**Equus caballus NSFL1C – NSFL1 cofactor p47**

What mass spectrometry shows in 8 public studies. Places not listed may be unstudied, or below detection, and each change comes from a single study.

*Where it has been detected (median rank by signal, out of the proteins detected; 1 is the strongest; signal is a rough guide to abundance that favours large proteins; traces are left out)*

- right ventricle; rank 430 of 4600 (1 study)
- left atrium; rank 510 of 3100 (3 studies, 480 to 900)
- myofibroblasts; rank 570 of 3200 (1 study)
- right atrium; rank 640 of 3900 (2 studies, 400 to 880)
- endometrium; rank 470 of 2000 (1 study)
- left ventricle; rank 650 of 3600 (2 studies, 430 to 870)
- deep digital flexor tendon; rank 820 of 3900 (1 study)
- common digital extensor tendon; rank 820 of 3800 (1 study)
- superficial digital flexor tendon; rank 940 of 4600 (1 study)
- dental pulp; rank 560 of 880 (1 study)
- articular cartilage; rank 1200 of 3000 (1 study)